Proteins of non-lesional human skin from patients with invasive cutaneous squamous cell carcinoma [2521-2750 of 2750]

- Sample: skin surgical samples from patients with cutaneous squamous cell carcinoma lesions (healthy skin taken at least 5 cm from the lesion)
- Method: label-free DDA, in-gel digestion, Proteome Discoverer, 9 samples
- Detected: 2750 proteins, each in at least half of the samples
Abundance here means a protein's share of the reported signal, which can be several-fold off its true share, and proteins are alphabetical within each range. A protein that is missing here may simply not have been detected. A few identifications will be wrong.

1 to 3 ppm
- AARS2
- ABCD1
- ABI3BP
- ACSL3
- ACTBL2
- ADPRH
- ALG2
- ANXA9
- APBB1IP
- ARFGEF2
- ARHGAP4
- ARL2
- B4GALT1
- BCKDHB
- BST1
- BTF3
- CALHM2
- CDC73
- CDKN2AIP
- CFP
- CHI3L1
- CHORDC1
- CKMT2
- CLIC6
- COL6A5
- COMMD3
- CYP20A1
- DDX39A
- DENR
- DFFA
- DMXL1
- DNAJC11
- EDC4
- EFEMP2
- EFL1
- EHD3
- EHHADH
- ELMO1
- ENAH
- ERC1
- FBN1
- FLAD1
- FRYL
- FXR2
- G3BP2
- GALE
- GBP6
- GK5
- GLMN
- GLT8D1
- GMFB
- GNAO1
- GNPAT
- GPHN
- GSTT2B
- GTF3C4
- HAT1
- HMCN1
- HMGCS2
- HNRNPLL
- HOOK3
- HRAS
- HSD17B2
- HSPA14
- IGHV1-46
- IGHV3-13
- IGHV3-43
- IGSF3
- ISYNA1
- ITPR2
- KRT28
- LACTB
- LAS1L
- LDHD
- LNPK
- MAN2A1
- MAVS
- MEAK7
- MECP2
- MRPL49
- MSH6
- MUC1
- MYCBP2
- MYO1E
- MYO1F
- MZB1
- NADSYN1
- NCDN
- NCKAP1L
- NDRG4
- NDUFA10
- NRAS
- NUP188
- NUP210
- NUP214
- NXN
- OCIAD2
- OLFM4
- OSGEP
- PACSIN3
- PAK1
- PDK1
- PI3
- PIK3R4
- PLOD3
- PLSCR1
- PNN
- POLD1
- PPFIBP1
- PPP1R21
- PPP2CB
- PPP4R1
- PPP5C
- PRKCB
- PRKD2
- PRX
- PTPRE
- RAB4A
- RAB4B
- RAB6D
- RABEP2
- RAP1A
- RASAL1
- RBM4
- RFC1
- RFTN1
- RHOB
- RRM1
- RTKN
- RTN1
- SAFB2
- SARS2
- SCRN1
- SCYL1
- SELENOI
- SETD3
- SLC12A9
- SLC25A10
- SLIT3
- SMARCC1
- SMARCD2
- SMPD4
- SMTN
- SRP19
- SRRM2
- SRSF5
- STAG2
- STAT5A
- STRN
- STX8
- STXBP5
- SUSD2
- SYK
- SYNPO2
- TBC1D15
- TBL3
- TCIRG1
- TEX10
- TIGAR
- TMEM214
- TMTC3
- TRIP12
- TRMT10C
- TUBAL3
- UBAP2L
- UBE2G1
- UBE4A
- UBE4B
- UBXN1
- USP15
- VPS39
- VRK1
- WDR11
- ZC3HAV1

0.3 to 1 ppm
- ACSL5
- AHCYL2
- ALPL
- AMPD3
- ARFGAP1
- BAG5
- BPI
- CA12
- CEACAM1
- CFL2
- CPNE2
- DDX18
- DNAJB2
- ELMO2
- EPHB4
- GSDME
- HLA-DQA1
- HSD11B2
- IFIT5
- IGF2BP3
- KLK13
- LEMD3
- MAGED2
- MAMDC2
- MED23
- MTHFD1L
- MYO1G
- NCOA5
- NUP62
- PAFAH2
- PARP9
- PLOD1
- PPP3CB
- PRP4K
- PWP2
- RAB27A
- REL
- RPS4Y1
- RTN4
- S100P
- SMAD2
- SMAD3
- SPRR3
- SRSF4
- TBL1XR1
- TFAP2C
- TLCD3A
- TOP2A

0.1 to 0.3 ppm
- ATP6V0A2
- GATM
- GMIP
- GTF3C5
- LRRC8A
- PARP14
- SLC25A40

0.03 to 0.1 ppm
- DOCK6